Title: Rattus norvegicus Sod1 Superoxide dismutase [Cu-Zn] [P07632]

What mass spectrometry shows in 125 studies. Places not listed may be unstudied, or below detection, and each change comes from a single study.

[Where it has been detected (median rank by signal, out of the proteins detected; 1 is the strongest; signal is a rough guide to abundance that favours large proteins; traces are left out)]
- cultured neuronal cells	rank 7 of 6300 (1 study)
- kidney	rank 24 of 4000 (6 studies, 5 to 80)
- intestinal fluid	rank 9 of 480 (1 study)
- kidney tubules	rank 33 of 5900 (1 study)
- PC12 cells	rank 29 of 3600 (3 studies, 21 to 160)
- spermatocytes	rank 42 of 4300 (1 study)
- spermatids	rank 42 of 4200 (1 study)
- glomerulus	rank 55 of 6200 (1 study)
- liver	rank 40 of 3000 (14 studies, middle half 20 to 60)
- spleen	rank 47 of 2600 (1 study)
- cerebral cortex	rank 65 of 3900 (1 study)
- lung	rank 77 of 5100 (3 studies, 37 to 130)
- testis	rank 61 of 3000 (4 studies, 18 to 120)
- NR8383 cells	rank 76 of 3700 (2 studies, 72 to 81)
- medial amygdala	rank 89 of 4500 (1 study)
- INS-1 cells	rank 96 of 5000 (1 study)
- heart primordium	rank 120 of 7200 (1 study)
- right atrium	rank 110 of 5700 (1 study)
- neurointermediate lobe of pituitary	rank 120 of 7400 (2 studies, 88 to 160)
- C6 cells	rank 53 of 1300 (1 study)
- left atrium	rank 110 of 5600 (1 study)
- primitive heart tube	rank 120 of 7100 (1 study)
- spinal cord	rank 110 of 5500 (4 studies, 55 to 180)
- NR8383 macrophages	rank 56 of 1300 (1 study)
- cortical neurons	rank 94 of 3300 (2 studies, 66 to 120)
- Sertoli cells	rank 110 of 4400 (1 study)
- trigeminal ganglion	rank 120 of 4800 (1 study)
- muscle	rank 66 of 1400 (1 study)
- visual cortex	rank 77 of 1900 (1 study)
- lateral septum	rank 130 of 3800 (1 study)
- INS-1 832/13 cells	rank 130 of 3200 (1 study)
- atrial cardiomyocytes	rank 150 of 4400 (1 study)
- heart left ventricle	rank 130 of 3000 (6 studies, 79 to 710)
- medial prefrontal cortex	rank 160 of 4500 (1 study)
- submandibular gland	rank 170 of 4700 (1 study)
- cerebrospinal fluid	rank 68 of 730 (2 studies, 13 to 120)
- cardiomyocytes	rank 150 of 3500 (4 studies, 30 to 560)
- left ventricle	rank 180 of 5400 (1 study)
- heart	rank 120 of 2100 (14 studies, middle half 98 to 190)
- cardiac fibroblasts	rank 140 of 2800 (1 study)
- astrocytes	rank 160 of 3700 (1 study)
- bone marrow mesenchymal stromal cells	rank 260 of 7300 (1 study)
- ependymal cells	rank 110 of 1100 (1 study)
- prostate	rank 200 of 3900 (1 study)
- cochlea	rank 150 of 2000 (1 study)
- right ventricle	rank 190 of 3200 (2 studies, 170 to 220)
- retina	rank 82 of 520 (2 studies, 67 to 96)
- RCS cells	rank 210 of 3400 (1 study)
- skeletal muscle	rank 180 of 2600 (2 studies, 140 to 220)
- brain	rank 200 of 3000 (8 studies, middle half 88 to 320)
- primary hepatocytes	rank 170 of 2200 (1 study)
- nucleus accumbens	rank 310 of 5900 (2 studies, 93 to 520)
- colon	rank 170 of 1800 (1 study)
- ovary	rank 220 of 2400 (1 study)
- hippocampus	rank 300 of 4200 (10 studies, middle half 110 to 560)
- blood	rank 170 of 1400 (1 study)
- heart ventricle	rank 220 of 2100 (1 study)
- neocortex	rank 290 of 3300 (1 study)
- tibialis anterior muscle	rank 140 of 640 (1 study)
- frontal cortex	rank 460 of 5800 (2 studies, 17 to 900)
- INS-1E cells	rank 500 of 6300 (2 studies, 200 to 810)
- bronchoalveolar lavage fluid	rank 140 of 470 (1 study)
- saliva	rank 130 of 360 (1 study)
- spinal dorsal horn	rank 280 of 1700 (1 study)
- liver microtissues	rank 220 of 880 (1 study)
- plantaris muscle	rank 300 of 1100 (1 study)
- urine	rank 400 of 1900 (1 study)
- periodontal ligament	rank 310 of 600 (1 study)
- cardiomyocyte-neuron co-culture	rank 850 of 2500 (1 study)
- oligodendrocyte precursor cells	rank 1600 of 3400 (1 study)

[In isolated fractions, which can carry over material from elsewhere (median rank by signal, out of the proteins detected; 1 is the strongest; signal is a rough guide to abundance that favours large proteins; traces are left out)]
- cultured neuronal cells, culture medium	rank 5 of 2900 (1 study)
- PC12 cells, culture medium	rank 72 of 1600 (2 studies, 15 to 130)
- INS-1E cells, cytoplasm	rank 180 of 6800 (1 study)
- NR8383 macrophages, culture medium	rank 57 of 540 (1 study)
- liver, microsomes	rank 180 of 5400 (1 study)
- C6 cells, culture medium	rank 69 of 630 (1 study)
- striatum, membranes	rank 140 of 2400 (1 study)
- juxtamedullary renal cortex, depleted of abundant proteins	rank 120 of 1500 (1 study)
- NR8383 cells, culture medium	rank 70 of 450 (1 study)
- outer renal cortex, depleted of abundant proteins	rank 130 of 1500 (1 study)
- prefrontal cortex, synaptosol	rank 140 of 850 (1 study)
- urine, extracellular vesicles	rank 100 of 410 (1 study)
- hippocampus, synaptosomes	rank 230 of 1800 (1 study)
- prefrontal cortex, non-synaptic mitochondria	rank 180 of 960 (1 study)
- neonatal ventricular myocytes, culture medium	rank 170 of 620 (1 study)
- primary hepatocytes, culture medium	rank 180 of 720 (1 study)
- right ventricle, mitochondria	rank 340 of 2500 (1 study)
- heart, mitochondria	rank 220 of 790 (1 study)
- frontal cortex, synaptosomes	rank 1200 of 6700 (1 study)
- L6 myoblasts, membranes	rank 1500 of 6200 (1 study)
- INS-1E cells, membranes	rank 2800 of 9300 (1 study)

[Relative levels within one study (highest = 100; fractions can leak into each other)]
- liver 100, kidney 57, heart 49, spleen 34, down to skeletal muscle 16
- kidney 100, testis 41, lung 40, skeletal muscle 18
- liver 100, kidney 51, testis 27, brain 22
- fractions of INS-1E cells: cytoplasm 100, whole 18, membranes 3, nucleus 1

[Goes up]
- supravalvar aortic stenosis vs sham control, both sedentary, in left ventricle myocardium of adult Wistar rats: 2.2× (n=10)
- 3 days of differentiation vs undifferentiated myoblasts, in membrane-enriched fraction of rat L6 myoblast cell line differentiated into myotubes: 1.8× (n=3)
- 7-day myotubes vs undifferentiated myoblasts, in membrane-enriched fraction of rat L6 myoblast cell line differentiated into myotubes: 2.8× (n=3)
- Torin1 vs untreated, wild type, in rat RCS chondrosarcoma cells: 2.1× (n=4)
- Torin1 vs untreated, Fam134a knockout, in rat RCS chondrosarcoma cells: 1.9× (n=4)

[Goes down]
- bile acid diet (1% w/w, 10 days) vs control diet, in colonic epithelial cells isolated from male Wistar Munich rats: 1.6× (n=5)
- Tbx18 transduction vs GFP transduction, in neonatal rat ventricular myocytes in culture: 1.3× (n=5)
- Torin1 vs untreated, Tex264 knockout, in rat RCS chondrosarcoma cells: 1.9× (n=4)

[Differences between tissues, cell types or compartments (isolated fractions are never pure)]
- synaptic vesicle fraction vs synaptosome fraction, in Rattus norvegicus brain: 12× lower (n=3)
- brain vs liver, in Rattus norvegicus: 4.4× lower (n=3)
- cytoplasm vs total lysate, in Rattus norvegicus INS-1E cells: 4.3× higher (n=3)
- membrane fraction vs total lysate, in Rattus norvegicus INS-1E cells: 7.1× lower (n=3)
- nucleus vs total lysate, in Rattus norvegicus INS-1E cells: 25× lower (n=3)
- kidney vs lung, in Rattus norvegicus: 3.7× higher (n=8, technical repeats)
- kidney vs liver, in Rattus norvegicus: 2× lower (n=3)
- tubules vs glomeruli, after ex vivo perifusion, in Rattus norvegicus: 2.1× higher (n=3)
- liver vs brain, in Rattus norvegicus: 5.3× higher (n=8, technical repeats)
- lung vs kidney, in Rattus norvegicus: 2.7× lower (n=4)
- skeletal muscle vs liver, both fresh frozen, in Rattus norvegicus: 4.1× lower (n=4)
- skeletal muscle vs heart, in Rattus norvegicus: 2.6× lower (n=8, technical repeats)
- leg muscle vs kidney, in Rattus norvegicus: 4.6× lower (n=4)
- testis vs liver, both fresh frozen, in Rattus norvegicus: 3.6× lower (n=4)
- testis vs kidney, in Rattus norvegicus: 2.3× lower (n=4)
- testis vs liver, in Rattus norvegicus: 3.5× lower (n=3)